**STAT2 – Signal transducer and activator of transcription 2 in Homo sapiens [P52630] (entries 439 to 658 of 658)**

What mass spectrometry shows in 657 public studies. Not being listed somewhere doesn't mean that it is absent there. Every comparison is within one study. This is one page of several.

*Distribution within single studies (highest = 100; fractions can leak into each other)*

- HCC1143 cells 100, T47D cells 78, MDA-MB-157 cells 74, HCC38 cells 66, down to CAL-51 cells 46
- MDA-MB-453 cells 100, MDA-MB-231 cells 100, HCC2157 cells 70, HCC1937 cells 63, down to SUM185PE cells 47
- foreskin fibroblasts 100, embryoid bodies 20, induced pluripotent stem cells 19
- foreskin fibroblasts 100, embryoid bodies 61, embryonic stem cells 53
- foreskin fibroblasts 100, embryoid bodies 79, embryonic stem cells 46
- SET-2 cells 100, ML-2 cells 75, MV4-11 cells 66, EOL-1 cells 57, down to SKM-1 cells 7
- SK-MEL-3 cells 100, G-361 cells 70, RPMI-7951 cells 40, SK-MEL-1 cells 33, down to SH-4 cells 23
- TT cells 100, COR-L24 cells 77, KYSE-270 cells 27, SU.86.86 cells 10
- foreskin fibroblasts 100, embryonic stem cells 21, 2102Ep cells 15
- RPE1 cells 100, U2OS cells 53, HCT116 cells 25, HEK293T cells 18
- SNU-387 cells 100, SNU-182 cells 82, PLC/PRF/5 cells 54, HLF cells 54, down to PH5CH hepatocytes 26
- A431 cells 100, K562 cells 97, SK-MEL-2 cells 84, NCI-H2030 cells 61, down to BLM cells 30
- Panc 10.05 cells 100, SW1990 cells 66, HPAC cells 49, AsPC-1 cells 24, down to MIA PaCa-2 cells 12
- GAMG cells 100, K562 cells 28, U2OS cells 22, MCF7 cells 22, down to RKO cells 4
- SNU-387 cells 100, SNU-182 cells 83, PLC/PRF/5 cells 55, HLF cells 54, down to PH5CH-LTm cells 22
- fractions of neural stem cells: cytosol 100, whole 90, nucleus 48
- MOLM-16 cells 100, K562 cells 33, NOMO-1 cells 24

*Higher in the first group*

- human 1BR3-hTERT immortalized fibroblasts; 6 Gy irradiation (48 h) vs untreated, in PBRM1 knockout cells: 1.7x (n=2)
- human A375 melanoma cells; vemurafenib (24 h) vs untreated: 1.5x (n=3)
- human A431 epidermoid carcinoma cells; gefitinib (48 h) vs untreated, both with control siRNA: 1.5x (n=3)
- human A549 cells with doxycycline-induced expression of a V5-tagged protein; interferon alpha (500 U/mL, 16 h) vs untreated, in eGFP-expressing cells: quantified only in eGFP IFN (n=3)
- human A549 lung epithelial cells carrying an ISG15-promoter Renilla reporter (AIR cells); wild-type IFN-beta 10x vs mock: 5x (n=3)
- human A549 lung epithelial cells carrying an ISG15-promoter Renilla reporter (AIR cells); IFN-beta deltaS13 1x vs mock: 4x (n=3)
- human A549 lung epithelial cells carrying an ISG15-promoter Renilla reporter (AIR cells); IFN-beta deltaS13 10x vs mock: 8.2x (n=3)
- human A549 lung epithelial cells carrying an ISG15-promoter Renilla reporter (AIR cells); IFN-beta deltaS13 vs wild-type IFN-beta, both at 1x dose: 2.2x (n=3)
- human stem cell-derived lung alveolar type II epithelial cells; nsp15 H235A EndoU mutant vs wild-type SARS-CoV-2 (72 h): 1.7x (n=3)
- human stem cell-derived lung alveolar type II epithelial cells; nsp15 K290A EndoU mutant vs wild-type SARS-CoV-2 (72 h): 2.1x (n=3)
- cultured human aortic endothelial cells; interferon gamma vs untreated: 6.1x (n=2)
- immortalized fetal human astrocytes (SV40); interferon-gamma vs untreated: 4.7x (n=3)
- primary B cells isolated from human peripheral blood and cultured; EBV infection (28 days) vs uninfected: 1.5x (n=3)
- purified blood neutrophil granulocytes from humans; chronic granulomatous disease vs healthy: 4.9x (n=5)
- human blood outgrowth endothelial cells grown in culture; interferon gamma vs untreated: 5x (n=3)
- cultured human brain endothelial cells; interferon gamma vs untreated: 5.5x (n=3)
- surgically resected breast tissue from patients with triple-negative breast cancer; triple-negative breast tumor vs matched adjacent non-tumor tissue: 2.2x (n=9)
- human Caco-2 cells; TNFa-mix vs untreated: 1.8x (n=6)
- human Calu-3 cells; SARS-CoV-2 infection (24 h) vs mock: 1.3x (n=3)
- human Calu-3 lung adenocarcinoma cells; ancestral SARS-CoV-2 (3 days) vs UV-inactivated ancestral virus: 2.4x (n=3)
- human Calu-3 lung adenocarcinoma cells; ancestral SARS-CoV-2 (3 days) vs not infected: 2.4x (n=3)
- human Calu-3 lung adenocarcinoma cells; alpha variant SARS-CoV-2 (3 days) vs not infected: 2.2x (n=3)
- human Calu-3 lung adenocarcinoma cells; ancestral SARS-CoV-2 (7 days) vs UV-inactivated ancestral virus: 1.4x (n=3); this study has 2 more such comparisons
- cultured human cardiac endothelial cells; interferon gamma vs untreated: 5.5x (n=3)
- primary human CD4 T cells; 100 U interferon-beta vs vehicle at time point 7: 2.8x (n=4)
- primary human CD4 T cells; 1000 U interferon-beta vs vehicle at time point 7: 2.8x (n=4)
- colon mucosa from surgical resections of humans; inflamed Crohn's disease vs non-IBD control: 2.5x (n=8)
- colorectal cancer patient-derived organoid cells expanded in culture; interferon gamma (600 ng/ml, 48 h) vs DMSO vehicle control: 2.7x (n=3)
- colorectal adenocarcinoma tissue of colorectal cancer patients vs colonic mucosa of colorectal cancer patients; colorectal adenocarcinoma vs matched benign colonic mucosa: 1.8x (n=15)
- human Daoy medulloblastoma cells; LIN28B siRNA vs non-targeting control siRNA: 1.7x (n=3)
- normal human dermal fibroblasts cultured in vitro; conversion into adipocyte-like cells vs non-converted fibroblasts: 3.3x (n=6)
- embryoid bodies differentiated from human HS980 embryonic stem cells vs human HS980 embryonic stem cells; embryoid body differentiation vs undifferentiated stem cells: 1.7x (n=3)
- pan-cytokeratin-positive keratinocytes laser-microdissected from FFPE skin biopsies of people; DRESS vs healthy skin: 2.1x (n=5)
- pan-cytokeratin-positive keratinocytes laser-microdissected from FFPE skin biopsies of people; toxic epidermal necrolysis vs healthy skin: 3.4x (n=5)
- subcellular fractions of human fibroblast cells; Sendai virus infection vs uninfected: 1.4x (n=3)
- human HAP1 wild-type cells; IFNγ vs untreated: 1.7x (n=3)
- human HAP1 TAP2 knockout cells; IFNγ vs untreated, in TAP2 knockout cells: 1.5x (n=3)
- human HCC827 lung adenocarcinoma cells; gefitinib-resistant HCC827/GR vs parental HCC827: 2.2x (n=3)
- human HCCLM3 hepatocellular carcinoma cells; TGFB1 (10 ng/mL, 48 h) vs untreated: 3.3x (n=3)
- human HEK293 cells; AOX expression in COX6B1 knockout vs COX6B1 knockout: 1.7x (n=3)
- human HEK293T cells; chronic heat stress 39 °C for 1 day vs 37 °C, wild type: 1.9x (n=3)
- human HEK293T cells; chronic heat stress 39 °C for 4 days vs 37 °C, wild type: 2.4x (n=3)
- human HEK293T cells; chronic heat stress 39 °C for 4 days vs 37 °C, Hsp90α knockout: 2x (n=3)
- human HEK293T cells; chronic heat stress 39 °C for 4 days vs 37 °C, Hsp90β knockout: 1.8x (n=3)
- human HFF-1 foreskin fibroblasts; HCMV infection (48 h) vs mock, in ZAP knockout cells: 1.9x (n=4)
- human HL-60 acute myeloid leukemia cells; venetoclax-azacitidine resistant subline vs parental: 1.8x (n=4)
- human hTERT RPE-1 retinal pigment epithelial cells; ionizing radiation-induced senescence vs proliferating cells: 1.6x (n=4)
- cultured human umbilical vein endothelial cells; interferon gamma vs untreated: 5.2x (n=3)
- proliferative early-passage human IMR90 lung fibroblasts; serum starvation (0.01% FBS, 1 day) vs complete medium: 1.5x (n=3)
- induced hepatocytes differentiated from human iPSCs in culture vs human induced pluripotent stem cells; induced hepatocytes vs iPSCs, both control: 1.8x (n=5)
- H9 human embryonic stem cells differentiating into induced neurons by NGN2 induction; day 2 vs day 0 of neuronal differentiation: 1.8x (n=2)
- H9 human embryonic stem cells differentiating into induced neurons by NGN2 induction; day 4 vs day 0 of neuronal differentiation: 2x (n=2)
- H9 human embryonic stem cells differentiating into induced neurons by NGN2 induction; day 6 vs day 0 of neuronal differentiation: 2x (n=2)
- laser-microdissected inner epidermis (excluding stratum corneum) of human skin biopsies; lesional vs non-lesional skin of psoriasis patients: 1.9x (n=8)
- laser-microdissected inner epidermis (excluding stratum corneum) of human skin biopsies; lesional psoriasis skin vs healthy control skin: 2x (n=8)
- small extracellular vesicles from the supernatant of human iPSC-derived astrocytes; TNFα and IL-1β stimulation (14 days) vs unstimulated: 2.3x (n=5)
- human induced pluripotent stem cells differentiated into keratinocytes in culture; day 17 of differentiation vs day 0: 1.9x (n=5)
- human induced pluripotent stem cells differentiated into keratinocytes in culture; passage 0 vs day 17 of differentiation: 2.4x (n=5)
- macrophages differentiated from human induced pluripotent stem cells; IFNγ plus LPS (48 h) vs untreated: 4.9x (n=3)
- macrophages differentiated from human induced pluripotent stem cells; IFNγ plus LPS vs IL-4 (48 h): 5.9x (n=3)
- human Ff-I01 iPSCs differentiated into hepatocyte-like cells in 2D culture; day 21 of differentiation vs day 0 iPSCs: 1.4x (n=3)
- human K562 cells with SNORD127 gene inactivated; PMA vs untreated, in SNORD127-inactivated cells: 1.8x (n=3)
- human K562 cells with SNORD91A gene inactivated; PMA vs untreated, in SNORD91A-inactivated cells: 2.1x (n=4)
- cultured human kidney endothelial cells; interferon gamma vs untreated: 5.3x (n=3)
- immortalized human KM155C25 skeletal muscle satellite cells; differentiation day 2 (48 h) vs proliferating myoblasts (day -1): 1.3x (n=3)
- immortalized human KM155C25 skeletal muscle satellite cells; differentiation day 3 (72 h) vs proliferating myoblasts (day -1): 1.5x (n=3)
- immortalized human KM155C25 skeletal muscle satellite cells; differentiation day 4 (96 h) vs proliferating myoblasts (day -1): 1.5x (n=3)
- formalin-fixed paraffin-embedded liver tissue from patients with hepatocellular carcinoma; lymphocyte-rich hepatocellular carcinoma vs adjacent normal tissue: 1.9x (n=13)
- cultured human liver endothelial cells; interferon gamma vs untreated: 4.7x (n=3)
- cultured human lung endothelial cells; interferon gamma vs untreated: 5.2x (n=3)
- monocyte-derived myeloid cells from healthy human blood donors vs monocytes from healthy human blood donors; M1 macrophages vs monocytes: 3x (n=3)
- human MCF10A cells; TGF-β1 (10 days) vs untreated: 2.1x (n=2)
- human MDA-MB-231 breast cancer cells; palbociclib (7 days) vs DMSO, in serum-containing medium: 2.1x (n=2)
- human MDA-MB-231 breast cancer cells; palbociclib (7 days) vs DMSO, serum-free medium for the last 24 h: 1.9x (n=3)
- human MM.1S multiple myeloma cells; YKL-06-102 (24 h) vs DMSO: 1.4x (n=2)
- in vitro polarized macrophages derived from blood monocytes of healthy donors; M1 polarization (LPS + IFN-gamma) vs M2 polarization (IL-4 + IL-13): 2.7x (n=3)
- primary human nasal epithelial cells differentiated at air-liquid interface; SARS-CoV-2 infection (72 h) vs mock infection: 1.8x (n=6)
- human NB1 neuroblastoma cells; ALKAL2 with lorlatinib vs ALKAL2 alone, 24 h: 1.5x (n=2)
- human NCI-H1944 lung adenocarcinoma cells; IFN-γ (24 h) vs no IFN-γ, both with negative control siRNA: 2.2x (n=3)
- human NCI-H1944 lung adenocarcinoma cells; IFN-γ (48 h) vs no IFN-γ, both with negative control siRNA: 2.1x (n=3)
- human NCI-H1944 lung adenocarcinoma cells; IFN-γ (24 h) vs no IFN-γ, both with PTP4A1 siRNA: 2.3x (n=3)
- human NCI-H1944 lung adenocarcinoma cells; IFN-γ (48 h) vs no IFN-γ, both with PTP4A1 siRNA: 2.2x (n=3)
- human OCI-Ly8 diffuse large B cell lymphoma cells; DOT1L inhibitor vs DMSO: 1.5x (n=4)
- human OCI-Ly8 diffuse large B cell lymphoma cells; DOT1L inhibitor plus EZH2 inhibitor vs DMSO: 2.1x (n=4)
- formalin-fixed paraffin-embedded pancreas tissue from people; pancreatic ductal adenocarcinoma vs normal: quantified only in ductal adenocarcinoma (n=9)
- human PC3 prostate cancer cells vs human RWPE-1 benign prostate epithelial cells; PC3 prostate cancer cells vs benign RWPE-1 cells, both in MEM: 3.4x (n=3)
- bioprinted 3D vascularized placenta barrier tissue models made from primary human trophoblasts and stroma cells; late-stage vs early-stage model: 2.2x (n=3)
- human RC-K8 lymphoma cell clones; ZNF217 knockout vs wild type: 1.6x (n=4)
- human ReNcell neural stem cells differentiated into neurons; day 3 vs day 0 of neuronal induction, 2D culture: 1.7x (n=2)
- human ReNcell neural stem cells differentiated into neurons; day 8 vs day 0 of neuronal induction, 2D culture: 1.8x (n=2)
- human ReNcell neural stem cells differentiated into neurons; day 18 vs day 0 of neuronal induction, 2D culture: 1.6x (n=2)
- primary human retinal endothelial cells; miR-143 mimic vs scrambled control miRNA: 1.6x (n=4)
- human SEM B-cell acute lymphoblastic leukemia cells carrying an auxin-inducible degron on CTCF; CTCF degradation by IAA (48 h) vs untreated: 1.4x (n=3)
- human SH-SY5Y neuroblastoma cells; differentiation for 10 days vs undifferentiated, wild type: 1.9x (n=3)
- human SKOV3-IP1 ovarian cancer cells; 500 nM decitabine vs untreated: 2.1x (n=3)
- human SNU-C5 colorectal cancer cells; IFNγ priming vs no priming, both infected with EPEC-0 for 2 h: 1.8x (n=2)
- human SNU-C5 colorectal cancer cells; IFNγ priming vs no priming, both infected with EPEC-1 for 2 h: 2x (n=2)
- sonicate fluid from arthroplasty components removed at revision surgery from people; periprosthetic joint infection vs non-infectious arthroplasty failure: 1.7x (n=24)
- human THP-1 monocytic cells; interferon alpha (10 ng/mL, 16 h) vs untreated: 2.2x (n=3)
- PMA-differentiated human THP-1 cells expressing dCas9-KRAB (CRISPRi); LPS (100 ng/ml, 8 h) vs unstimulated: 2.3x (n=6)
- human THP-1 monocytic cells; 40 nM bis-HTE-dd-cGAMP for 18 h vs untreated: 7.1x (n=4)
- PMA-differentiated human THP-1 macrophages; heat-inactivated MVA (12 h) vs mock-infected (12 h): 2.8x (n=2)
- PMA-differentiated human THP-1 macrophages; LPS + IFNγ (48 h) vs PBS control: 10x (n=4)
- PMA-differentiated human THP-1 macrophages; M1-like polarization (IFN-gamma + LPS) vs M0 macrophages: 3.3x (n=3)
- human TOV-112D ovarian cancer cells treated with transfection reagent; tRNALeu(TAA) transfection vs no tRNA, both with 100 nM camptothecin: 9.1x (n=3)
- human naive pluripotent stem cells differentiated in 2D culture toward trophectoderm; 2% DMSO vs N2B27 medium without DMSO: 1.7x
- human U-2 OS osteosarcoma cells; IFN-γ (24 h) vs untreated control at 24 h: 5.2x (n=3)

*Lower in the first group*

- human A375 melanoma cells; CR-1-31-B (10 nM, 36 h) vs DMSO: 2.1x (n=4)
- BRAF-inhibitor-resistant human A375R melanoma cells selected with PLX4032; CR-1-31-B (10 nM, 36 h) vs DMSO: 3x (n=4)
- human A549-ACE2 cells; tubercidin vs DMSO, SARS-CoV-2 infected: 1.8x (n=4)
- primary B cells isolated from human peripheral blood and cultured; EBV infection (2 days) vs uninfected: 1.4x (n=3)
- human bone marrow-derived mesenchymal stromal cells expanded in culture; adipogenic differentiation (14 days) vs undifferentiated: 2.1x (n=5)
- primary chronic lymphocytic leukemia B cells from peripheral blood of patients, cultured ex vivo; 24 h after BCR stimulation vs before stimulation: 2.3x (n=6)
- human neural stem cells differentiated in culture for 14 days vs human neural stem cells in culture; 14 days of differentiation (PBS) vs undifferentiated: 1.6x (n=3)
- human DLD-1 colorectal cancer cells; WEHI-092 (10 µM, 6 h) vs DMSO: 1.5x (n=5)
- human DLD-1 colorectal adenocarcinoma cells; WEHI-092 (6 h) vs DMSO: 1.5x (n=5)
- human foreskin fibroblasts (HFF); 10 uM niclosamide vs DMSO: 2.2x (n=3, technical repeats)
- human HCT-116 colon cancer cells; CB039 (24 h) vs DMSO: 2.7x (n=4)
- human HCT-116 colon cancer cells; CB093 (24 h) vs DMSO: 1.7x (n=4)
- human HCT116 cells; indisulam (24 h) vs DMSO: 3.9x (n=6)
- human HEK293 cells; BI03058451 (1 µM, 24 h) vs DMSO: 1.6x (n=3)
- human HEK293 cells; CC-885 (1 µM, 24 h) vs DMSO: 1.7x (n=3)
- human HEK293T cells; miR-34a vs negative control siRNA: 1.4x (n=5)
- human HEK293T cells; abasic-modified miR-34a vs negative control siRNA: 1.4x (n=5)
- human HepG2 cells; simvastatin (25 µM, 48 h) vs vehicle control: quantified only in control (n=3, technical repeats)
- human HFFF-TERT fibroblasts; vaccinia virus 8 h vs 18 h mock: 1.3x (n=3)
- human HFFF-TERT telomerase-immortalised foreskin fibroblasts; MVA infection (12 h) vs mock-infected: 1.3x (n=2)
- immortalized human gingival keratinocyte HGEK-16 cells; HK83 Δhcp vs wild-type HK83, both with A. actinomycetemcomitans JP2: 2.5x (n=6)
- immortalized human gingival keratinocyte HGEK-16 cells; HK83 Δtle5 Δglh vs wild-type HK83, both with A. actinomycetemcomitans JP2: 2.9x (n=6)
- human HMC3 microglial cells; narciclasine (24 h) vs DMSO: 2.1x (n=3)
- human iPSC-derived cells carrying doxycycline-inducible NGN2, cultured feeder-free; day 7 of neuronal induction vs undifferentiated iPSCs: quantified only in iPSC (n=3)
- human iPSC-derived cells carrying doxycycline-inducible NGN2, cultured feeder-free; day 14 of neuronal induction vs undifferentiated iPSCs: 2.2x (n=3)
- human induced pluripotent stem cells 201B7 vs human dermal fibroblasts HDF1388 in culture; iPSC 201B7 vs parental dermal fibroblasts: 5.3x (n=3)
- human iPSC-derived cardiomyocytes; day 60 vs day 5 of maturation, cTnC D65A mutant: 3.6x (n=3)
- human KOLF2.1J iPSCs differentiated into neurons in culture; day 7 of neuronal differentiation vs undifferentiated iPSCs: 2.3x (n=5)
- human KOLF2.1J iPSCs differentiated into neurons in culture; day 10 of neuronal differentiation vs undifferentiated iPSCs: 3.3x (n=5)
- human KOLF2.1J iPSCs differentiated into neurons in culture; day 14 of neuronal differentiation vs undifferentiated iPSCs: 3.2x (n=5)
- human KOLF2.1J iPSCs differentiated into neurons in culture; day 21 of neuronal differentiation vs undifferentiated iPSCs: 3.2x (n=5)
- human KOLF2.1J iPSCs differentiated into neurons in culture; day 28 of neuronal differentiation vs undifferentiated iPSCs: 2.6x (n=5)
- human NGN3-inducible iPSC-derived neurons (NGN3m line) differentiated in culture; day 1 vs day 0 of doxycycline-induced NGN3 differentiation: 1.7x (n=3)
- human K029A melanoma cells; chronic BRAF-inhibitor resistant vs parental, both DMSO-treated: 1.3x (n=3)
- human LNCaP prostate cancer cells vs human RWPE-1 benign prostate epithelial cells; LNCaP prostate cancer cells vs benign RWPE-1 cells, both in MEM: 1.8x (n=3)
- human LNCaP cells; compound T (48 h) vs DMSO: 2.1x (n=3)
- monocyte-derived myeloid cells from healthy human blood donors vs monocytes from healthy human blood donors; M2 macrophages vs monocytes: 1.8x (n=3)
- IL-2 expanded human MAIT cells isolated from blood and cultured; stimulation (anti-CD3/CD28, IL-12, IL-18, 18 h) vs IL-2 only: 1.8x (n=4)
- soluble nuclear fraction of human MB135 myoblasts with inducible PABPN1 Ala16; doxycycline-induced expanded PABPN1 (Ala16) vs vehicle: 1.9x (n=3)
- human MCF-7 breast cancer cells; 3T3-L1A-derived extracellular vesicles (2 µg/ml, 48 h) vs untreated: 1.7x (n=9)
- human MCF7 breast cancer cells; tamoxifen-resistant (TAMR) vs parental, both serum-starved and unstimulated: 4.3x (n=3)
- human MM.1S multiple myeloma cells; E14 (1 µM, 18 h) vs DMSO: 2.3x (n=4)
- primary human monocyte-derived macrophages differentiated in vitro from blood CD14+ monocytes; M2a (M-CSF, then IL-4 and IL-13) vs M1 (GM-CSF, then LPS and IFN-γ): 2.3x (n=4)
- primary human myotubes differentiated in culture from skeletal muscle myoblasts in serum-free medium; day 10 vs day 1 of differentiation, with IGF1: 1.5x (n=4)
- human PC3 cells; compound T (48 h) vs DMSO: 2.1x (n=3)
- human PSN1 pancreatic cancer cells; JNJ-64619178 plus indisulam (96 h) vs DMSO: 2x (n=8)
- human RD-ES Ewing sarcoma cells with doxycycline-inducible EWSR1-FLI1 shRNA; doxycycline-induced EWSR1-FLI1 knockdown vs untreated: 1.9x (n=3)
- in vitro stimulated primary human T cells; chronic vs acute stimulation at day 6: 2.2x (n=3)
- in vitro stimulated primary human T cells; chronic vs acute stimulation at day 8: 2.3x (n=3)
- PMA-differentiated human THP-1 macrophages stimulated with LPS and IFNγ for 3 h; 2-bromopalmitate vs DMSO vehicle: 1.5x (n=3)
- human U251 glioblastoma cells; 10 µM ALGERNON (72 h) vs untreated: 1.6x (n=3)
- human U251 glioblastoma cells under continuous temozolomide treatment; temozolomide for 6 days vs untreated: 1.6x (n=5)
- human U251 glioblastoma cells under continuous temozolomide treatment; temozolomide for 21 days vs untreated: 1.5x (n=5)
- human U-2 OS osteosarcoma cells; CPSF6 knockdown vs non-silencing control, both at 37 °C: 1.7x (n=4)
- human U-2 OS osteosarcoma cells; CPSF6 knockdown vs non-silencing control, both at 39 °C: 1.5x (n=4)
- human U-2 OS osteosarcoma cells; 32 °C vs 37 °C in non-silencing control cells: 2.4x (n=4)
- human U937 promonocytic cells; DON vs untreated: 1.4x (n=3)
- human U937 promonocytic cells; DON plus prostratin vs untreated: 1.4x (n=3)
- human UM-Chor1 chordoma cells expressing Cas9; TBXT-inhibiting DARPin D4 vs control DARPin E3_5, both with non-targeting sgRNA: 2.9x (n=3)
- human UM-Chor1 chordoma cells expressing Cas9; TBXT-inhibiting DARPin D4 vs control DARPin E3_5, both with IGFBP3 knockout: 2.8x (n=3)

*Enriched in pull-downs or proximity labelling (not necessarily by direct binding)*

- anti-V5 pull-downs from human A549 cells expressing doxycycline-induced V5-tagged proteins; V5-STAT2 pull-down vs V5-EGFP pull-down, both after IFNα: quantified only in STAT2 IFN (n=2)
- streptavidin pull-downs of biotinylated proteins from human cells with doxycycline-inducible TurboID fusions; RAF1-TurboID vs GFP-TurboID, both in full medium: 3.2x (n=3)
- streptavidin pull-downs of biotinylated proteins from human cells with doxycycline-inducible TurboID fusions; RAF1-TurboID vs GFP-TurboID, both amino acid starved for 30 min: 2.9x (n=3)
- streptavidin pull-downs of biotinylated proteins from human cells with doxycycline-inducible TurboID fusions; RAF1 K375M-TurboID vs GFP-TurboID, both in full medium: 2.7x (n=3)
- streptavidin pull-downs of biotinylated proteins from human cells with doxycycline-inducible TurboID fusions; RAF1 K375M-TurboID vs GFP-TurboID, both amino acid starved for 30 min: 2.4x (n=3); this study has 3 more such comparisons
- APEX2 proximity-labelling streptavidin pull-downs from human HEK293 Flp-In T-REx cells; APEX2-ULK1 vs APEX2 alone, both with FIP200 siRNA: 2.7x (n=3)
- streptavidin pull-downs of APEX2-labelled proteins from human HEK293T cells expressing APEX2 fusion constructs; wild-type ZFP36L1-APEX2 pull-down vs GFP-APEX2 control: 5.1x (n=3)
- streptavidin pull-downs of APEX2-labelled proteins from human HEK293T cells expressing APEX2 fusion constructs; ZFP36L1 zinc-finger mutant-APEX2 pull-down vs GFP-APEX2 control: 2.1x (n=3)
- pull-downs from human HEK293T cells; SAD P protein S179P mutant pull-down vs negative control pull-down: quantified only in P SAD S179P (n=3)
- streptavidin pull-downs of biotinylated proteins from human MRC-5/hTERT lung fibroblasts expressing TurboID fusions; IFNAR2-TurboID vs Lyn11-GFP-TurboID, no IFN-α2: 11x (n=3)
- streptavidin pull-downs of biotinylated proteins from human MRC-5/hTERT lung fibroblasts expressing TurboID fusions; IFNAR2-TurboID vs Lyn11-GFP-TurboID, both with IFN-α2 for 20 min: 29x (n=3)
- streptavidin pull-downs of biotinylated proteins from human MRC-5/hTERT lung fibroblasts expressing TurboID fusions; IFNAR2-TurboID vs Lyn11-GFP-TurboID, both with IFN-α2 for 60 min: 32x (n=3)
- streptavidin pull-downs of biotinylated proteins from human MRC-5/hTERT lung fibroblasts expressing TurboID fusions; IRF9-TurboID vs TurboID-GFP, both with IFN-α2 for 20 min: 8.1x (n=3); this study has 7 more such comparisons
- streptavidin pull-downs from human NB4 promyelocytic leukemia cells differentiated with ATRA for 7 days; BirA-KINDLIN3 vs wild type, both with biotin: 3.4x (n=3)
- StcE E447D mucin pull-downs from human SK-BR-3 breast cancer cell lysate vs human SK-BR-3 breast cancer cell lysate; StcE E447D pull-down vs unenriched lysate: 780x (n=3)
- anti-GFP pull-downs from human U2OS cells; GFP-VPS4a pull-down vs GFP control pull-down: quantified only in VPS4a bait (n=3)

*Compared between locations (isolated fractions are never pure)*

- Homo sapiens; embryonal carcinoma cells vs foreskin fibroblasts: 6.3x lower (n=3)
- Homo sapiens; cancer-associated fibroblasts vs cancer cell lines: 2.7x higher (n=3)
- Homo sapiens CD4+ T cells; nucleus vs cytosol, resting cells: 4.4x lower (n=3)
- Homo sapiens CD4+ T cells; membrane/organelle fraction vs cytosol, resting cells: 3x lower (n=3)
- Homo sapiens; embryonic stem cells vs foreskin fibroblasts: 4.6x lower (n=3)
- Homo sapiens; fibroblasts vs iPSCs: 5.3x higher (n=3)
- Homo sapiens; foreskin fibroblasts vs H9 embryonic stem cells: 1.9x higher (n=3)
- Homo sapiens; foreskin fibroblasts vs HS980 embryonic stem cells: 2.1x higher (n=3)
- Homo sapiens foreskin fibroblasts; nuclear vs cytoplasmic fraction, mock-infected: 3.4x lower (n=3)
- Homo sapiens; HLE cells vs PH5CH hepatocytes: 1.6x higher (n=3)
- Homo sapiens; HUVECs vs iPSCs: 3.6x higher (n=3)
- Homo sapiens; hiPS cells vs HEK293 cells, both carrying inducible KRAB-dCas9: 3.9x higher (n=3)
- extracellular vesicles from conditioned medium of human Jurkat cells; 100,000 g pellet vs 10,000 g pellet: 3x higher (n=3)
- Homo sapiens; liver sinusoidal endothelial cells vs hepatocytes: 2.9x lower (n=3)
- human neural stem cells; nucleus vs whole cell input: 1.8x lower (n=4)
- human neural stem cells; nucleus vs cytosol: 2x lower (n=4)
- Homo sapiens; stroma vs tumor epithelium: 2.6x higher (n=15)

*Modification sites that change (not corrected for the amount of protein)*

- K384 acetylation (P52630): human HAP1 cells; MS-275 (3 µM, 24 h) vs untreated: 1.5x lower (n=3)
- K443 ubiquitylation (GlyGly on lysine) (P52630): left atrial appendage tissue of patients undergoing cardiac valve surgery; atrial fibrillation vs sinus rhythm: 2.2x lower (n=3)
- S595 phosphorylation (P52630): human cardiac myocytes (HCM) in culture; 10% serum (10 min) vs untreated: 2x higher (n=4)